## RNASE4, Ribonuclease 4 in Macaca mulatta

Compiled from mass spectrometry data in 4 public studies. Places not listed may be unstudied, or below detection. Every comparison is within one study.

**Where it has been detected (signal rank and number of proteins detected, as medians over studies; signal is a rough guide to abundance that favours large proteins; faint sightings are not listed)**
• seminal plasma | #140 of 1600 (1 study)
• cerebrospinal fluid | #100 of 750 (1 study)
• carotid artery | #1000 of 4500 (1 study)
• aortic arch | #1100 of 4800 (1 study)
• femoral artery | #1200 of 3500 (1 study)
• lung | #1700 of 6200 (1 study)
• uterus | #1900 of 4800 (1 study)
• skin of back | #2000 of 5300 (1 study)
• femoral vein | #2000 of 3300 (1 study)
• fallopian tube | #2800 of 6400 (1 study)
• cecum | #3200 of 6500 (1 study)
• facial skin | #2300 of 3400 (1 study)
• stomach | #3400 of 6600 (1 study)
• ileocecum | #3000 of 5300 (1 study)
• ovary | #2800 of 4400 (1 study)
• thyroid gland | #3300 of 5000 (1 study)
• pancreas | #3600 of 5300 (1 study)
• duodenum | #3800 of 5900 (1 study)
• pituitary gland | #4700 of 7200 (1 study)

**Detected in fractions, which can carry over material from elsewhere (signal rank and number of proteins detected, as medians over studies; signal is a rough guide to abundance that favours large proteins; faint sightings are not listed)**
• amniotic fluid, depleted of abundant proteins | #280 of 1300 (1 study)

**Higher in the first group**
• gestation day 135 vs day 85 [albumin-depleted amniotic fluid from pregnant rhesus macaques]: 1.9x (n=7)
• elderly (23-27 years) vs juvenile (3 years) [aortic arch of female rhesus macaques]: 4.6x (n=4)
• elderly (23-27 years) vs young adult (7-8 years) [aortic arch of female rhesus macaques]: 3.6x (n=4)